# Rattus norvegicus Kinesin-like protein (Kif20a) [B1WC01]

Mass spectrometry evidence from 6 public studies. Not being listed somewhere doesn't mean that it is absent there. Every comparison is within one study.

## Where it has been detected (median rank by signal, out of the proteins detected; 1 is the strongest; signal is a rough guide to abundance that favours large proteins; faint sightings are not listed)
  R28 cells — rank 1100 of 4200 (1 study)
  heart primordium — rank 2000 of 7200 (1 study)
  primitive heart tube — rank 3000 of 7100 (1 study)
  astrocytes — rank 2300 of 3700 (1 study)
  INS-1E cells — rank 4800 of 10000 (1 study)

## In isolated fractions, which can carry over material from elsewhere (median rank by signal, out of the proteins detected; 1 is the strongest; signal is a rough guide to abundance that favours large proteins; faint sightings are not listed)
  INS-1E cells, nucleus — rank 1400 of 9300 (1 study)

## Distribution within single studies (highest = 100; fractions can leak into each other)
  fractions of INS-1E cells: nucleus 100, membranes 17, whole 10, cytoplasm 3

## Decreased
  rat INS-1E insulinoma cells; palmitate 0.4 mM (24 h) vs untreated: 1.7-fold (n=2)

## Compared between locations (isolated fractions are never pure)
  Rattus norvegicus INS-1E cells; cytoplasm vs total lysate: 4.8-fold lower (n=3)
  Rattus norvegicus INS-1E cells; nucleus vs total lysate: 9-fold higher (n=3)

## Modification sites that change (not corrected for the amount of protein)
  S531 phosphorylation (B1WC01): kidney of Wistar rats; cyclosporine A (3 days) vs saline vehicle: 1.6-fold higher (n=4)